ETHE1 persulfide dioxygenase (ETHE1) in Sus scrofa

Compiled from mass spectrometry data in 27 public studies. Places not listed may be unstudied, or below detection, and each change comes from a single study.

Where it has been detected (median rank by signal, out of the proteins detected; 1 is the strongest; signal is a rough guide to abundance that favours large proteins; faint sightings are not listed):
ileum  no. 370 of 3300 (1 study)
peripheral blood mononuclear cells  no. 420 of 2800 (1 study)
distal colon  no. 450 of 3200 (1 study)
cecum  no. 520 of 3500 (1 study)
lung  no. 490 of 2800 (2 studies, 350 to 620)
heart  no. 460 of 2400 (1 study)
airway leukocytes  no. 520 of 2400 (1 study)
liver  no. 710 of 3700 (2 studies, 520 to 890)
pancreas  no. 950 of 6500 (2 studies, 920 to 980)
left ventricle  no. 980 of 5000 (1 study)
heart left ventricle  no. 770 of 2400 (2 studies, 650 to 890)
pancreatic ductal organoids  no. 1400 of 8300 (1 study)
lung upper lobe  no. 860 of 2900 (1 study)
lung lower lobe  no. 920 of 3200 (1 study)
proximal colon  no. 1000 of 3500 (1 study)
right ventricle  no. 1200 of 5000 (1 study)
skeletal muscle  no. 960 of 3000 (1 study)
stomach pylorus  no. 970 of 3000 (1 study)
left atrium  no. 1400 of 5200 (1 study)
right atrium  no. 1500 of 5200 (1 study)
longissimus dorsi muscle  no. 1600 of 5100 (1 study)
jejunum  no. 830 of 1300 (1 study)
lung  no. 1500 of 4200 (2 studies, 1000 to 2000)
glomerulus  no. 910 of 1400 (1 study)
kidney  no. 1500 of 3300 (1 study)
sperm  no. 1000 of 1700 (1 study)
cerebral cortex  no. 1800 of 4600 (1 study)
caudate nucleus  no. 2000 of 5100 (1 study)
fermented sausage (Sus scrofa with Lactococcus lactis)  no. 1300 of 1900 (1 study)
jejunum  no. 1900 of 3500 (1 study)
endometrium  no. 2500 of 5100 (1 study)
granulosa cells  no. 2500 of 4300 (1 study)
anterior pituitary cells  no. 3500 of 6400 (1 study)